DG 31:2

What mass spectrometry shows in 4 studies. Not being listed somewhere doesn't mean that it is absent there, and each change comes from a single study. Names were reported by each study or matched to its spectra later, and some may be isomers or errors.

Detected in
  eggs (Aedes albopictus) [1 study]
  blood plasma (Homo sapiens) [1 study]
  epididymal adipose tissue (Mus musculus) [1 study]
  cecum (Mus musculus with Bacteroides thetaiotaomicron) [1 study]
  blood plasma (Rattus norvegicus) [1 study]

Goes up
  caecal samples of germ-free C57BL/6 mice colonized with Bacteroides thetaiotaomicron; SPT knockout B. thetaiotaomicron vs wild-type B. thetaiotaomicron colonization: 2.3-fold (n=6)

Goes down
  Bacteroides thetaiotaomicron VPI-5482 cultures grown in minimal medium with lactose; spt deletion vs wild type: 4.6-fold (n=3)